## Polar metabolites in cardiac blood plasma of high-fat-fed 129S6 mice

Blood was taken by cardiac puncture from male 129S6 mice after twelve weeks on a 60% fat diet, following a brief fast. 129S6 mice resist the obesity and insulin resistance that high-fat feeding causes in C57BL/6J mice. Plasma was profiled for polar metabolites by hydrophilic-interaction liquid chromatography and mass spectrometry in negative ion mode.

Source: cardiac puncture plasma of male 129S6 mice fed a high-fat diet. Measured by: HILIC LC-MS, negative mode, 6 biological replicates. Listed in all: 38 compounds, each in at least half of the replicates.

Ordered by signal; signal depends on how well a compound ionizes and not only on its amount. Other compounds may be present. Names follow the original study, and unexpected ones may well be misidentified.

- Lactic acid
- Hydroxybutyric acid or Hydroxyisobutyric acid
- 3-Methyl-2-oxovaleric acid or 4-Methyl-2-oxovaleric acid
- Uracil
- 2-Oxoisovaleric acid
- Erythronic acid or Threonic acid
- Taurodeoxycholic acid or Taurochenodeoxycholic acid
- 2-Oxoglutaric acid
- 2-Hydroxyglutaric acid
- Citric acid or Isocitric acid
- Sucrose or Lactose or Trehalose
- Hexose
- Adipic acid or Methylglutaric acid
- Ethyl glucuronide
- Pseudouridine
- Cytidine
- Sorbitol
- Glyceric acid
- Quinolinic acid
- Inositol
- Aspartic acid
- Uridine
- Succinic acid
- Fumaric acid or Maleic acid
- Homovanillic acid
- Pantothenic acid
- Adenine
- Adonitol or Arabitol
- 2-Hydroxy-3-methylvaleric acid or Hydroxyisocaproic acid
- N-Acetylglutamic acid
- Thymine
- 4-Hydroxybenzaldehyde
- Glutamic acid
- 2-Aminobutyric acid
- Sebacic acid
- Indolelactic acid
- Malonic acid
- Suberic acid

Lactate leads the list, followed by hydroxybutyrate and the branched-chain keto acids formed from leucine, isoleucine and valine. Many entries are unresolved isomer groups, such as the hydroxybutyrates or the hexoses. Ionization efficiency differs greatly between compounds, so glucose, which is abundant in blood, ranks lower here than its concentration would suggest.